== Lipid profile of skeletal muscle from 4-week-old wild-type zebrafish (Danio rerio) (1 to 452 of 1358) ==

Skeletal muscle was taken from larval wild-type zebrafish. The fish were wild-type controls in a study of Tango2 deficiency, a genetic disorder that causes episodic rhabdomyolysis. Muscle was skinned and its myofibers released by collagenase before lipid extraction. Lipids were then profiled by reversed-phase liquid chromatography–mass spectrometry.

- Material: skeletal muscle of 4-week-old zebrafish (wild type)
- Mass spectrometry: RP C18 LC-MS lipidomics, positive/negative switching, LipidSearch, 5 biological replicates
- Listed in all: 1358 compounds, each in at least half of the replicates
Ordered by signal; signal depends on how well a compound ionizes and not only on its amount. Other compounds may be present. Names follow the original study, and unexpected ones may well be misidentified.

1. PC 38:6
2. PC 34:1
3. PC 36:5
4. PC 36:4
5. PC 34:2
6. TG 18:1_18:3_18:3
7. TG 16:0_18:1_18:1
8. PC 36:3
9. PC 36:1
10. PC 40:6
11. PC 36:2
12. PC 34:3
13. TG 18:1_18:1_18:3
14. PC 35:1
15. TG 16:0_18:1_18:3
16. TG 18:3_18:2_18:3
17. PC 16:0_18:2
18. TG 18:1_18:2_18:3
19. PC 40:8
20. PC 38:5
21. PC 40:7
22. TG 18:0_18:1_18:3
23. TG 16:0_18:1_18:2
24. PC 38:7
25. PC 36:6
26. TG 16:0_18:3_18:3
27. PC 32:0
28. TG 16:1_18:1_18:3
29. TG 18:1_18:1_18:1
30. DG O-34:3
31. PC 40:9
32. PC 44:12
33. PC 34:4
34. TG 18:3_18:3_18:3
35. TG 16:0_16:0_18:3
36. PC 32:1
37. PC 35:2
38. PC 39:6
39. PC 33:1
40. TG 17:0_18:1_18:3
41. DG O-34:2
42. TG 16:0_16:0_18:1
43. PC 33:0
44. PC 18:1_18:3
45. TG 18:0_18:1_18:1
46. TG 16:0_16:1_18:1
47. DG O-32:2
48. DG O-36:4
49. DG O-34:5
50. TG 17:1_18:1_18:3
51. TG 16:1_18:3_18:3
52. TG 16:0_18:0_18:1
53. TG 18:4_18:3_18:3
54. PC 38:4
55. TG 14:0_18:1_18:3
56. PC 35:3
57. TG 16:0_17:1_18:1
58. TG 18:4_16:1_18:3
59. TG 15:0_18:1_18:3
60. TG 16:0_17:0_18:3
61. TG 17:0_18:1_18:1
62. TG 17:1_18:1_18:1
63. PC 34:0
64. TG 18:4_16:0_18:3
65. PC 38:8
66. PC O-38:6
67. DG O-34:4
68. TG 17:0_18:3_18:3
69. LPC 16:0
70. PE 22:6_22:6
71. PC 42:10
72. TG 18:1_18:3_20:4
73. DG O-36:5
74. PE 18:0_22:6
75. SM 19:1;O2/23:1
76. PE 42:9
77. TG 18:3_18:3_20:4
78. TG 18:1_18:3_20:5
79. PC O-16:1_18:0
80. PC 42:11
81. PC 37:6
82. SM 34:1;O2
83. TG 18:3_17:1_18:3
84. PE 16:0_22:6
85. LPC 18:1
86. TG 14:0_18:3_18:3
87. PC 16:0_18:1
88. PC 38:2
89. PC 40:5
90. PC 42:9
91. PC 35:4
92. TG 15:0_18:2_18:3
93. PC 37:5
94. TG 16:1_16:1_18:3
95. PC 15:0_22:6
96. TG 15:0_18:3_18:3
97. TG 16:0_17:0_18:1
98. TG 18:3_18:3_20:5
99. PC 31:0
100. PC 44:11
101. PC O-38:7
102. PE 18:1_22:6
103. PE 18:0_18:1
104. TG 16:0_18:2_18:3
105. SM 40:1;O2
106. PC 38:1
107. PE 18:0_20:3
108. TG 20:0_18:1_18:3
109. TG 18:3_14:1_18:3
110. PC 42:2
111. PE 18:1_18:1
112. PC 39:7
113. PC 37:1
114. PC 30:0
115. TG 16:0_18:2_18:2
116. TG 12:0_18:3_22:6
117. TG 15:0_16:0_18:1
118. TG 18:0_18:0_18:1
119. TG 16:0_18:3_20:5
120. TG 16:0_17:0_18:0
121. PC O-36:1
122. LPC 22:6
123. PC 37:4
124. TG 20:1_18:1_18:3
125. TG 16:0_16:0_17:0
126. PE 16:0_20:3
127. TG 16:0_16:0_18:0
128. DG O-32:3
129. PC 32:2
130. TG 20:3_18:2_18:2
131. PC 37:2
132. TG 18:2_18:2_18:2
133. PE 18:2_22:6
134. PC 36:7
135. LPC 18:2
136. PC 16:0_22:6
137. TG 16:0_18:1_22:1
138. TG 15:0_16:0_18:3
139. PC O-36:5
140. PC O-40:6
141. TG 14:0_16:0_18:3
142. TG 18:2_18:2_22:6
143. PE 18:0_20:4
144. DG O-32:1
145. PC 42:6
146. PC 18:0_18:1
147. PC 39:5
148. PC 38:3
149. PE 18:0_20:5
150. DG O-33:2
151. PC 33:3
152. PC 35:5
153. TG 18:1_18:3_22:0
154. PC 40:2
155. DG O-34:6
156. TG 18:1_18:2_22:6
157. PC 42:7
158. TG 18:4_15:0_18:3
159. PC 18:0_22:5
160. SM 42:1;O2
161. PC 18:0_20:3
162. TG 18:1_18:2_20:4
163. PC 40:1
164. TG 19:1_18:1_18:1
165. TG 15:0_16:0_18:2
166. TG 19:1_18:1_18:3
167. TG 18:4_17:1_18:3
168. SM 41:1;O2
169. PE P-18:0_22:6
170. TG 20:1_18:1_18:1
171. PC 37:3
172. SM 39:1;O2
173. PC 35:0
174. PE 18:0_22:5
175. TG 18:4_18:3_18:4
176. PC 34:5
177. TG 19:0_18:1_18:3
178. TG 19:1_18:3_18:3
179. TG 17:0_18:0_18:1
180. PC 18:2_18:2
181. PC 42:3
182. TG 18:4_18:3_20:5
183. TG 16:0_16:0_16:1
184. TG 16:0_16:0_18:2
185. TG 18:3_18:2_22:6
186. TG 16:0_18:2_21:0
187. LPC 18:3
188. TG 15:0_16:1_18:3
189. TG 22:0_18:3_18:3
190. PE 20:3_18:2
191. TG 18:3_18:2_20:4
192. PC 22:4_20:4
193. TG 14:0_16:0_18:2
194. PC 40:10
195. PC 33:2
196. TG 18:3_18:3_22:6
197. PE 18:1_18:2
198. TG 18:1_18:1_22:1
199. TG 16:0_18:3_22:6
200. DG O-31:2
201. PC 42:1
202. TG 14:0_16:1_18:3
203. PC 40:3
204. PC 16:0_18:3
205. SM 42:3;O2
206. PC O-38:5
207. PC O-36:2
208. TG 16:0_18:1_22:6
209. PC 32:3
210. DG O-33:3
211. TG 18:3_14:2_20:5
212. LPC 20:5
213. TG 18:1_18:1_22:6
214. SM 38:1;O2
215. TG 16:0_16:0_24:1
216. LPC 18:0
217. TG 16:0_18:1_24:1
218. TG 22:1_18:2_18:2
219. PE 16:0_20:1
220. PE 17:0_22:6
221. PC 36:0
222. PC O-32:0
223. PC 18:0_22:4
224. TG 18:1_18:3_22:5
225. PC O-36:4
226. PC O-40:7
227. LPC 17:0
228. PE 18:1_22:5
229. TG 16:0_18:0_18:0
230. PE 22:5_22:6
231. TG 18:4_18:1_18:3
232. TG 18:0_18:1_22:6
233. PC 17:0_18:1
234. PE P-16:0_22:6
235. TG 16:0_18:1_21:0
236. PC 16:0_16:0
237. PE 18:1_18:3
238. PC 18:0_22:6
239. PE 18:3_22:6
240. PC 18:1_18:1
241. PE 18:0_20:2
242. Cer 18:1;O2/24:1
243. PC 18:1_18:2
244. TG 16:0_18:2_23:0
245. PC 18:1_22:6
246. TG 17:0_18:1_20:5
247. TG 18:1_18:2_22:5
248. DG O-30:2
249. PC 16:0_20:5
250. PE 20:4_22:6
251. TG 18:1_18:1_21:1
252. TG 18:1_18:3_24:1
253. TG 18:4_16:0_16:0
254. PC 18:3_18:3
255. TG 16:0_18:1_20:5
256. TG 18:1_18:2_24:1
257. TG 18:3_17:1_20:4
258. TG 16:0_16:0_16:0
259. PE 18:1_20:5
260. PE 16:0_18:1
261. SM 20:0;O2/21:2
262. PS 22:6_22:6
263. PC 15:0_18:2
264. PC 42:5
265. TG 18:3_14:2_18:3
266. PE 16:0_18:2
267. SM 43:2;O2
268. PC O-36:6
269. PC 18:3_22:6
270. PE 36:2
271. TG 18:2_18:2_21:0
272. PC 18:2_22:6
273. HexCer 16:0;O2/20:5
274. TG 18:3_17:1_20:5
275. LPC 20:4
276. TG 16:0_17:0_22:6
277. TG 18:3_18:2_20:5
278. PC 42:4
279. PC 38:9
280. PE O-18:1_22:6
281. PE 18:2_20:4
282. PC O-10:0_24:2
283. PC O-38:4
284. TG 15:0_16:0_22:6
285. TG 20:5_18:2_22:6
286. SM 37:3;O2
287. TG 18:1_18:1_22:5
288. TG 18:1_18:1_24:1
289. PC 18:3_18:2
290. DG O-36:3
291. TG 18:4_16:0_18:1
292. PC 44:2
293. PE 38:3
294. TG 18:4_15:0_16:1
295. PC 18:3_20:5
296. SM 19:1;O2/24:1
297. TG 18:4_16:0_16:1
298. TG 18:3_13:0_22:6
299. PE 20:5_22:6
300. TG 17:0_18:3_22:6
301. SM 16:1;O2/24:1
302. PE 18:0_18:3
303. PE O-40:6
304. PS 43:6
305. PE P-18:1_22:6
306. TG 18:3_20:5_20:5
307. DG 18:1_18:1
308. LPC 16:1
309. TG 16:0_18:1_23:0
310. PC 16:0_16:1
311. TG 16:0_16:0_22:0
312. TG 17:0_18:1_22:6
313. SM 43:4;O2
314. TG 18:1_18:1_20:4
315. LPC 18:4
316. SM 44:2;O2
317. PS 39:1
318. PC 30:1
319. PC O-34:2
320. PC 16:0_23:1
321. PC O-32:1
322. TG 17:0_18:2_22:6
323. PC 44:4
324. DG O-38:5
325. TG 16:0_16:0_22:6
326. TG 20:1_18:1_22:6
327. TG 18:3_18:3_21:0
328. TG 16:0_16:0_20:5
329. PC 18:0_20:5
330. PC 18:1_20:5
331. PE 16:0_20:5
332. PE O-16:1_22:6
333. PE 16:0_20:4
334. PC O-38:8
335. TG 18:4_16:1_16:1
336. TG 18:3_13:0_18:3
337. SM 34:0;O2
338. Cer 42:1;O2
339. PE 17:0_20:3
340. DG 16:0_18:1
341. DG 18:0_22:6
342. DG O-34:1
343. PC 18:0_16:0
344. PC O-35:1
345. TG 18:2_22:6_22:6
346. TG 18:4_15:0_18:4
347. TG 15:0_16:1_18:1
348. PC 39:2
349. PC 17:0_18:2
350. PC 41:6
351. Hex2Cer 17:1;O/20:5
352. TG 20:1_18:3_22:6
353. Cer 40:1;O2
354. TG 16:0_20:5_22:6
355. PC 44:7
356. PC 41:7
357. TG 16:0_16:0_21:0
358. TG 16:0_22:6_22:6
359. PC 38:0
360. TG 18:4_16:0_22:6
361. DG O-38:2
362. PC 18:0_18:3
363. DG 18:0_20:4
364. PC O-40:5
365. PC 17:0_22:5
366. PC 44:5
367. PC O-14:1_22:6
368. TG 14:2_16:0_18:3
369. PC 33:4
370. PC 26:0_18:3
371. PE 20:1_18:1
372. DG 18:1_18:3
373. PE 20:0_18:1
374. PC 37:0
375. PC 9:0_22:1
376. PC 46:7
377. TG 15:0_16:0_16:0
378. PE 18:2_18:2
379. PI 18:0_20:4
380. TG 24:1_18:3_18:3
381. TG 15:0_16:0_16:1
382. TG 26:0_16:0_16:1
383. TG 18:1_20:5_22:6
384. PE P-18:0_18:1
385. PC 20:5_18:2
386. PC 41:2
387. TG 18:2_18:2_23:0
388. PE 18:0_18:0
389. SM 43:3;O2
390. PG 16:0_18:1
391. PC 44:6
392. TG 16:0_22:1_22:6
393. PE 20:3_22:6
394. TG 18:1_18:2_23:0
395. TG 18:0_18:0_22:6
396. PE P-18:0_22:5
397. TG 16:0_16:0_23:0
398. PC 31:1
399. TG 12:0_18:3_18:3
400. PC 22:6_22:6
401. TG 16:0_22:6_24:1
402. PC 44:10
403. PC 16:0_20:4
404. Cer 32:0;O
405. PC 17:1_16:0
406. TG 18:1_18:3_21:1
407. TG 18:3_17:1_22:6
408. PE 22:5_18:2
409. PE P-18:0_20:4
410. PC O-34:3
411. TG 18:1_18:3_23:1
412. LPC 22:5
413. SM 43:1;O2
414. SM 41:3;O2
415. TG 18:1_18:1_24:0
416. PE 18:0_18:2
417. Coenzyme Q10
418. TG 18:1_18:1_23:0
419. Cer 18:0;O3/23:0;O
420. SM 16:1;O2/16:0
421. TG 17:0_18:1_20:4
422. PC 41:1
423. TG 14:0_16:0_16:1
424. PC O-36:3
425. PC 14:0_22:5
426. PE O-18:0_22:6
427. TG 18:3_20:5_22:6
428. PC 44:1
429. PE 20:3_20:3
430. PS 41:5
431. PC 18:4_16:0
432. TG 16:0_17:1_18:3
433. DG 18:0_18:3
434. TG 18:4_13:0_18:3
435. HexCer 16:0;O2/22:5
436. SM 19:1;O2/16:0
437. SM 44:4;O2
438. TG 18:3_22:6_22:6
439. TG 18:1_22:6_22:6
440. TG 52:5
441. TG 16:0_22:0_22:6
442. PC 20:5_22:6
443. PE O-18:2_22:6
444. PC 18:1_20:4
445. PC 16:0_17:0
446. DG 18:0_22:4
447. PC O-36:7
448. TG 18:0_22:6_22:6
449. SM 42:4;O2
450. TG 16:0_21:0_22:6
451. PE P-18:0_20:5
452. SM 36:1;O2

Phosphatidylcholines lead the list, including species such as PC 38:6 and PC 40:6 that likely carry docosahexaenoic acid, in line with the polyunsaturated membranes typical of fish muscle. Many abundant triacylglycerols carry 18:3 chains, which likely reflects alpha-linolenic acid in the diet, and some triacylglycerol may come from fat adhering to the muscle. Ionization efficiency differs between lipid classes, so ranks across classes are not a direct measure of relative amounts.